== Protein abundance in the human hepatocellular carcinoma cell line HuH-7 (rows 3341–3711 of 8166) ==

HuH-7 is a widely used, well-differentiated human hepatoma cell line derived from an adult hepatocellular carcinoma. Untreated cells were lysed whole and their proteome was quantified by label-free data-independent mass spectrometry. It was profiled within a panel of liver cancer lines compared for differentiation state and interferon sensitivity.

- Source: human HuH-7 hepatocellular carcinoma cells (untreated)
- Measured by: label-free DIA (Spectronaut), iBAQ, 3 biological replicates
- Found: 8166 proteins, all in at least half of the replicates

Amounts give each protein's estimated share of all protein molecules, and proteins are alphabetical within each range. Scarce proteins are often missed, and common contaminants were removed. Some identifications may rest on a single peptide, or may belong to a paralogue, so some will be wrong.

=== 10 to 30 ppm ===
- AASS
- ABCB1
- ABHD3
- ABT1
- ACAD11
- ACADS
- ACOT8
- ACSF2
- ADGRG6
- ADNP
- AHCTF1
- AJUBA
- ALDH5A1
- ALG1
- ALG12
- ANGPTL3
- ANKFY1
- ANKHD1
- AP2A2
- AP3M2
- AQR
- ARHGAP35
- ARHGEF12
- ARID1A
- ARIH1
- ARIH2
- ARK2N
- ARMC10
- ARPIN
- ARSA
- ARSB
- ASB9
- ASCC2
- ASDURF
- ASMTL
- ASRGL1
- ATAD2
- ATG101
- ATP6AP2
- ATXN2
- BABAM2
- BCL7A
- BDH2
- BLOC1S1
- BLOC1S3
- BOD1
- BPGM
- BRK1
- BUD23
- C19orf53
- C8orf82
- CANT1
- CAPN7
- CC2D1A
- CCDC106
- CCDC166
- CCDC43
- CCDC93
- CDC20
- CDC26
- CDC40
- CDH1
- CDK7
- CERT1
- CHCHD1
- CHD1L
- CIAO2A
- CLASP2
- CLGN
- CLPTM1L
- CMAS
- CNOT7
- COA7
- COBLL1
- COG1
- COG4
- COL5A2
- COMMD6
- CORO2A
- CRABP1
- CTR9
- CTSS
- CUL5
- CUSTOS
- CWC27
- CYBA
- CYP27A1
- DAPK3
- DBR1
- DCAF16
- DCAF7
- DCTD
- DDA1
- DDX10
- DDX20
- DIPK2A
- DNAAF10
- DNAJB12
- DNAJB6
- DNMT3A
- DNTTIP2
- DTD2
- DUS2
- DUS3L
- ECSIT
- EEFSEC
- EIF2D
- EIF2S3B
- EIF4G3
- ELOVL5
- ELP2
- EPB41L5
- EPCAM
- EPS15
- ERC1
- ERF
- ERLEC1
- EXOC5
- EXOG
- F8A1
- FAM20B
- FAM83D
- FAM91A1
- FBXO7
- FGD4
- FLYWCH2
- FNBP1
- FOXK2
- FOXRED1
- FRK
- FTCD
- FUCA2
- FUNDC2
- GGA2
- GOLGA3
- GPAA1
- GPATCH4
- GPN1
- GPT2
- GPX4
- GPX7
- GSKIP
- GSPT2
- GTF2E1
- GTF2E2
- GTF3C3
- GTF3C4
- GTPBP1
- HAAO
- HACL1
- HDAC6
- HDHD2
- HIKESHI
- HLA-B
- HMGCR
- HMGN2
- HSPA13
- IFT25
- IGSF1
- IL6ST
- IMPA2
- IRF2BP1
- IRF3
- ISCU
- ITCH
- ITGA2
- IVD
- JAGN1
- KDM3B
- KEAP1
- KHDRBS3
- KIAA2013
- KIF11
- KIF1C
- KIFBP
- KIFC1
- KRI1
- KTI12
- L2HGDH
- L3HYPDH
- LCMT1
- LGMN
- LIMS1
- LUM
- MACROH2A2
- MAD1L1
- MAFF
- MAN1B1
- MAN2B1
- MAP1S
- MAPKAPK2
- MARK2
- MCEE
- MDC1
- MED4
- MEPCE
- MINPP1
- MOB1A
- MOB2
- MORC2
- MPC1
- MPP1
- MRPL20
- MRPS10
- MRPS30
- MRPS5
- MSTO1
- MT-ATP6
- MT-ND1
- MVB12A
- MYO1A
- MYO1D
- NARS2
- NAXD
- NCK2
- NCKAP1
- NDC80
- NDUFB7
- NEDD4L
- NFATC2IP
- NFKB1
- NFYC
- NMD3
- NOC4L
- NOL10
- NOPCHAP1
- NSUN4
- NT5C3A
- NT5E
- NUDT16L1
- NUP85
- NUSAP1
- NVL
- NXT1
- ORC2
- ORMDL3
- OS9
- PCM1
- PDE3A
- PDLIM3
- PDPR
- PGPEP1
- PHAX
- PIGK
- PITRM1
- PLAAT3
- PLCB3
- PLEKHA5
- PLXNB2
- POGLUT2
- POLD2
- POP4
- PPFIA1
- PPFIBP1
- PPIC
- PPIP5K2
- PPP2R5C
- PPP2R5E
- PPP3CB
- PPP4R2
- PPT2
- PRCC
- PRIM1
- PRIM2
- PROX1
- PRPF38B
- PSME3IP1
- PSME4
- PTBP2
- PTTG1IP
- Q8IZM0 (Putative CNGA1-overlapping antisense gene protein)
- QPCTL
- QRSL1
- RAB22A
- RAB41
- RAP1GDS1
- RBM15
- RBM34
- RDH10
- RDH13
- RFC1
- RHOT2
- RNASEH2B
- RNF40
- ROCK2
- RPL26L1
- RPP25L
- RPP38
- RPS6KB2
- RRP8
- RTN3
- RUFY1
- SAMHD1
- SDC2
- SELP
- SERPINA5
- SERPINB8
- SERPINE1
- SETD3
- SFT2D3
- SGTB
- SH3PXD2B
- SHC1
- SKIC2
- SLC16A3
- SLC1A4
- SLC27A4
- SLC30A1
- SLC30A7
- SLC39A7
- SLC4A2
- SMAD4
- SMARCD3
- SMPD4
- SMPDL3B
- SOX9
- SPC25
- SPECC1L
- SPIN1
- SPTLC3
- SRFBP1
- ST6GAL1
- STAM2
- STAMBP
- STX10
- STXBP1
- SURF1
- SZRD1
- TAF4B
- TARS3
- TBC1D5
- TESC
- TEX10
- THOC7
- THUMPD1
- TIMM22
- TM9SF1
- TMEM192
- TMEM223
- TMEM41B
- TMX4
- TNPO3
- TOP2B
- TOX4
- TP53BP1
- TP53RK
- TPRKB
- TRAPPC2L
- TRAPPC5
- TRIM24
- TRIP4
- TRNT1
- TSEN34
- UBE2Q1
- VPS37C
- VRK2
- WDR36
- WDR46
- WNK1
- WTAP
- XAB2
- YIF1A
- YIPF4
- YIPF5
- YIPF6
- YOD1
- YTHDF1
- YY1
- ZC3H18
- ZGPAT
- ZHX2